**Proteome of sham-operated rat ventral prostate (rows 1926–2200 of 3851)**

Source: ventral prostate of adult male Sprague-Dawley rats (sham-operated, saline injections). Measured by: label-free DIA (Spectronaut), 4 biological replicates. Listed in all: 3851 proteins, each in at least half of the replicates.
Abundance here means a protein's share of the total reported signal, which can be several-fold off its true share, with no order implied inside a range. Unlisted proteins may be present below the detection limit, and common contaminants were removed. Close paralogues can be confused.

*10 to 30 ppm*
A0A0G2K3S3; 4-aminobutyrate aminotransferase, mitochondrial (Abat); Acyl-coenzyme A thioesterase 8 (Acot8); Acylphosphatase (Acyp1); Disintegrin and metalloproteinase domain-containing protein 10 (Adam10); A-kinase anchor protein 12 (Akap12); AP-1 complex subunit mu-1 (Ap1m1); Brefeldin A-inhibited guanine nucleotide-exchange protein 2 (Arfgef2); Armadillo repeat-containing protein 10 (Armc10); Ubiquitin-like modifier-activating enzyme ATG7 (Atg7); Atlastin GTPase 2 (Atl2); V-type proton ATPase subunit D (Atp6v1d); Bleomycin hydrolase (Blmh); Bridge-like lipid transfer protein family member 3A (Bltp3a); Calcium voltage-gated channel auxiliary subunit alpha2delta 1 (Cacna2d1); Soluble calcium-activated nucleotidase 1 (Cant1); Serine/threonine-protein kinase MRCK beta (Cdc42bpb); Cyclin-dependent kinase 18 (Cdk18); Carboxylesterase 1C (Ces1c); Complement factor B (Cfb); Lipid scramblase CLPTM1L (Clptm1l); Collagen type V alpha 2 chain (Col5a2); COP9 signalosome complex subunit 6 (Cops6); 2-methoxy-6-polyprenyl-1,4-benzoquinol methylase, mitochondrial (Coq5); Carnitine O-acetyltransferase (Crat).
Casein kinase II subunit alpha (Csnk2a2); Cullin-4B (Cul4b); Protein CASP (Cux1); Cytoglobin (Cygb); D3ZZ62; DNA-damage inducible protein 2 (Ddi2); DnaJ heat shock protein family (Hsp40) member C13 (Dnajc13); Dual specificity protein phosphatase (Dusp3); Interferon-induced, double-stranded RNA-activated protein kinase (Eif2ak2); Translation initiation factor eIF2B subunit alpha (Eif2b1); Zinc phosphodiesterase ELAC protein 2 (Elac2); Elongator complex protein 2 (Elp2); Ectonucleotide pyrophosphatase/phosphodiesterase family member 3 (Enpp3); Exocyst complex component 3 (Exoc3); Exocyst complex component 5 (Exoc5); Junctional adhesion molecule A (F11r); Fam3a protein (Fam3a); Fucose kinase (Fcsk); FRAS1 related extracellular matrix 2 (Frem2); Ras GTPase-activating protein-binding protein 2 (G3bp2); Glucosylceramidase (Gba1); Lysophospholipase D GDPD1 (Gdpd1); Golgi associated, gamma adaptin ear containing, ARF binding protein 1 (Gga1); Growth hormone-inducible transmembrane protein (Ghitm); N-acetylglucosamine-6-sulfatase (Gns).
Glutathione S-transferase omega-1 (Gsto1); Histone deacetylase 1 (Hdac1); Estradiol 17-beta-dehydrogenase 11 (Hsd17b11); Huntingtin (Htt); Integrin alpha-7 (Itga7); La ribonucleoprotein 4B (Larp4b); L-lactate dehydrogenase B chain (Ldhb); DNA ligase (Lig3); Endoplasmic reticulum junction formation protein lunapark (Lnpk); LYR motif containing 4 (Lyrm4); Alpha-mannosidase 2 (Man2a1); Dual specificity mitogen-activated protein kinase kinase 4 (Map2k4); Membrane-bound glycerophospholipid O-acyltransferase 2 (Mboat2); Meiosis regulator for oocyte development (Mios); Mitochondrial pyruvate carrier 1 (Mpc1); Mannose-6-phosphate isomerase (Mpi); Methylthioribose-1-phosphate isomerase (Mri1); Small ribosomal subunit protein mS27 (Mrps27); Methylsterol monooxygenase 1 (Msmo1); Gamma-soluble NSF attachment protein (Napg); RNA cytidine acetyltransferase (Nat10); Neurocalcin-delta (Ncald); NADPH-dependent diflavin oxidoreductase 1 (Ndor1); NADH dehydrogenase [ubiquinone] iron-sulfur protein 4, mitochondrial (Ndufs4); Serine/threonine-protein kinase Nek7 (Nek7).
5'-nucleotidase (Nt5e); NudC domain-containing protein 1 (Nudcd1); Optineurin (Optn); ubiquitinyl hydrolase 1 (Otulin); Platelet-activating factor acetylhydrolase IB subunit alpha (Pafah1b1); InaD-like protein (Patj); Programmed cell death protein 10 (Pdcd10); Peroxisomal membrane protein PEX14 (Pex14); 6-phosphofructo-2-kinase/fructose-2,6-bisphosphatase 4 (Pfkfb4); Phosphatidylinositol 3-kinase C2 domain-containing subunit gamma (Pik3c2g); Mitochondrial-processing peptidase subunit beta (Pmpcb); Polyribonucleotide nucleotidyltransferase 1, mitochondrial (Pnpt1); Polymerase delta-interacting protein 2 (Poldip2); Vitamin K-dependent protein S (Pros1); Pre-mRNA-processing factor 6 (Prpf6); Phosphoribosyl pyrophosphate synthase-associated protein 1 (Prpsap1); Protein PRRC2A (Prrc2a); Proteasome subunit beta type-10 (Psmb10); Paxillin (Pxn); Q5BK21; Q5BK47; Rab3 GTPase-activating protein catalytic subunit (Rab3gap1); Prenylated Rab acceptor protein 1 (Rabac1); Protein RCC2 (Rcc2); All-trans-retinol 13,14-reductase (Retsat).
RGP1 homolog, RAB6A GEF complex partner 1 (Rgp1); RAD50-interacting protein 1 (Rint1); Large ribosomal subunit protein uL22 (Rpl17); Regulation of nuclear pre-mRNA domain-containing protein (Rprd1b); Secretory carrier-associated membrane protein (Scamp2); SEC24 homolog B, COPII coat complex component (Sec24b); Septin-8 (Septin8); Serine (Or cysteine) peptidase inhibitor, clade F, member 1 (Serpinf1); Splicing factor 3A subunit 2 (Sf3a2); Shootin-1 (Shtn1); Protein SON (Son); SP100 nuclear antigen (Sp100); Spectrin alpha chain, erythrocytic 1 (Spta1); Signal transducer and activator of transcription 5B (Stat5b); non-specific serine/threonine protein kinase (Stk26); Syntaxin-5 (Stx5); Syntaxin-binding protein 2 (Stxbp2); Syntaxin binding protein 3 (Stxbp3); TGF-beta activated kinase 1/MAP3K7 binding protein 1 (Tab1); Antigen peptide transporter 1 (Tap1); THO complex subunit 1 (Thoc1); Triokinase/FMN cyclase (Tkfc); Transmembrane protein 168 (Tmem168); Transportin 3 (Tnpo3); Tnxb protein (Tnxb).
Trafficking protein particle complex subunit 10 (Trappc10); Trafficking protein particle complex subunit 5 (Trappc5); Tumor susceptibility gene 101 protein (Tsg101); Thioredoxin domain containing 11 (Txndc11); Uveal autoantigen with coiled-coil domains and ankyrin repeats (Uaca); Ubiquitin-like modifier activating enzyme 7 (Uba7); SUMO-conjugating enzyme UBC9 (Ube2i); Ubiquitin-conjugating enzyme E2 variant 2 (Ube2v2); UBX domain-containing protein 1 (Ubxn1); Ubiquitin carboxyl-terminal hydrolase 19 (Usp19); ubiquitinyl hydrolase 1 (Usp34); Vasodilator-stimulated phosphoprotein (Vasp); Villin-like (Vill); Vacuolar protein sorting 13 homolog D (Vps13d); non-specific serine/threonine protein kinase (Vrk2); WD repeat domain 11 (Wdr11); WD repeat-containing protein 44 (Wdr44); Exportin-5 (Xpo5); ATP-dependent zinc metalloprotease YME1L1 (Yme1l1); Zinc finger CCCH domain-containing protein 15 (Zc3h15).

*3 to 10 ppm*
A0A0G2JZD1; A0A0G2K7S2; Abraxas 2, BRISC complex subunit (Abraxas2); Long-chain-fatty-acid--CoA ligase 5 (Acsl5); Actin, beta-like 2 (Actbl2); Alcohol dehydrogenase 1 (Adh1); ADP-ribosylhydrolase ARH3 (Adprs); Arf-GAP domain and FG repeat-containing protein 1 (Agfg1); Glycogen debranching enzyme (Agl); Single Ig and TIR domain containing (Ano9); Armadillo repeat-containing protein 8 (Armc8); Armadillo repeat-containing X-linked protein 3 (Armcx3); Arsenite methyltransferase (As3mt).
Ataxin 2-like (Atxn2l); B0BN19; B5DEJ5; Pre-mRNA-splicing factor SPF27 (Bcas2); Cyclin-dependent kinase 5 (Cdk5); Putative glutathione-specific gamma-glutamylcyclotransferase 2 (Chac2); Clustered mitochondria protein homolog (Cluh); Calponin-3 (Cnn3); CCR4-NOT transcription complex subunit 9 (Cnot9); Common salivary protein 1 (Csap1); Cullin-4A (Cul4a); Cytochrome P450 20A1 (Cyp20a1); D3ZYE5.
m7GpppX diphosphatase (Dcps); Dynactin 3-like 1 (Dctn3); DIS3-like exonuclease 2 (Dis3l2); Dymeclin (Dym); ER membrane protein complex subunit 2 (Emc2); Erlin-1 (Erlin1); Exocyst complex component (Exoc6b); Exosome complex component RRP4 (Exosc2); F-box only protein 3 (Fbxo3); Pre-mRNA 3'-end-processing factor FIP1 (Fip1l1); Focadhesin (Focad); G3V9D1; Glutamate--cysteine ligase regulatory subunit (Gclm).
Cytokine-like nuclear factor N-PAC (Glyr1); Golgi SNAP receptor complex member 2 (Gosr2); GPI-anchor transamidase component GPAA1 (Gpaa1); Glycerol-3-phosphate acyltransferase 1, mitochondrial (Gpam); HEAT repeat-containing protein 1 (Heatr1); HEAT repeat-containing protein 5B (Heatr5b); Heme-binding protein 1 (Hebp1); Hook microtubule-tethering protein 1 (Hook1); HCLS1-binding protein 3 (Hs1bp3); Isoamyl acetate-hydrolyzing esterase 1 homolog (Iah1); Ac2-233 (Igtp); Integrator complex subunit 8 (Ints8); Importin 4 (Ipo4).
Interleukin-1 receptor-associated kinase 1 (Irak1); Probable E3 ubiquitin-protein ligase IRF2BPL (Irf2bpl); Integrin subunit alpha 5 (Itga5); Integrin alpha-V (Itgav); Inter-alpha-trypsin inhibitor heavy chain H3 (Itih3); Kinesin light chain 1 (Klc1); Kinesin light chain (Klc2); Kinectin 1 (Ktn1); Laminin subunit gamma 2 (Lamc2); Volume-regulated anion channel subunit LRRC8E (Lrrc8e); Luc7-like protein (Luc7l3); Tyrosine-protein kinase Lyn (Lyn); Mitogen-activated protein kinase 3 (Mapk3).
Calcium uniporter protein (Mcu); Mitochondrial carrier homolog 1 (Mtch1); Phosphatidylinositol-3,5-bisphosphate 3-phosphatase MTMR3 (Mtmr3); Multivesicular body subunit 12A (Mvb12a); Nuclear receptor coactivator 5 (Ncoa5); Nectin cell adhesion molecule 2 (Nectin2); Negative elongation factor complex member C/D (Nelfcd); Cysteine desulfurase (Nfs1); Nuclear transcription factor Y subunit gamma (Nfyc); Nucleolar protein 1 (Nop2); Nuclear receptor-binding protein (Nrbp1); N-terminal asparagine amidase (Ntan1); U8 snoRNA-decapping enzyme (Nudt16).
Nucleoporin 214 (Nup214); Nuclear pore glycoprotein p62 (Nup62); UDP-N-acetylglucosamine--peptide N-acetylglucosaminyltransferase 110 kDa subunit (Ogt); Platelet-activating factor acetylhydrolase IB subunit alpha1 (Pafah1b3); Serine/threonine-protein kinase PAK 1 (Pak1); Ethanolamine-phosphate cytidylyltransferase (Pcyt2); Programmed cell death protein 4 (Pdcd4); Protein O-linked-mannose beta-1,2-N-acetylglucosaminyltransferase 1 (Pomgnt1); Serum paraoxonase/arylesterase 1 (Pon1); Phosphopantothenate--cysteine ligase (Ppcs); Serine/threonine-protein phosphatase 2A 56 kDa regulatory subunit (Ppp2r5d); Phosphatidylinositol-3,4,5-trisphosphate-dependent Rac exchange factor 1 (Prex1); Prostaglandin E synthase 2 (Ptges2).
Prostaglandin F2 receptor negative regulator (Ptgfrn); Phosphatidylglycerophosphatase and protein-tyrosine phosphatase 1 (Ptpmt1); Tyrosine-protein phosphatase non-receptor type 23 (Ptpn23); Receptor-type tyrosine-protein phosphatase alpha (Ptpra); Receptor-type tyrosine-protein phosphatase F (Ptprf); protein-tyrosine-phosphatase (Ptprg); Geranylgeranyl transferase type-2 subunit alpha (Rabggta); mRNA export factor (Rae1); RAN binding protein 3 (Ranbp3); RNA helicase (Rig1); Ring finger protein 213 (Rnf213); Ras-related GTP-binding protein (Rragc); Septin (Septin6).
Splicing factor 3B subunit 5 (Sf3b5); SHC-transforming protein 1 (Shc1); Signal-induced proliferation-associated 1 like 3 (Sipa1l3); Kidney mitochondrial carrier protein 1 (Slc25a30); Structural maintenance of chromosomes protein 1A (Smc1a); U1 small nuclear ribonucleoprotein A (Snrpa); Sepiapterin reductase (Spr); STAM-binding protein (Stambp); Symplekin scaffold protein (Sympk); Synaptotagmin-like protein 1 (Sytl1); Antigen peptide transporter 2 (TAP2C); Bax inhibitor 1 (Tmbim6); Cell cycle control protein (Tmem30b).
Transmembrane protein 43 (Tmem43); Trafficking protein particle complex subunit 2B (Trappc2b); Thyroid hormone receptor interactor 4 (Trip4); Translin (Tsn); Twinfilin actin-binding protein 2 (Twf2); Uridine-cytidine kinase (Uckl1); Utrophin (Utrn); Vacuolar protein sorting-associated protein 28 homolog (Vps28); VPS35 endosomal protein-sorting factor-like (Vps35l); Vesicle transport through interaction with t-SNAREs homolog 1B (Vti1b); WD repeat domain 59 (Wdr59); Exportin-4 (Xpo4); X-ray repair cross complementing 6 (Xrcc6).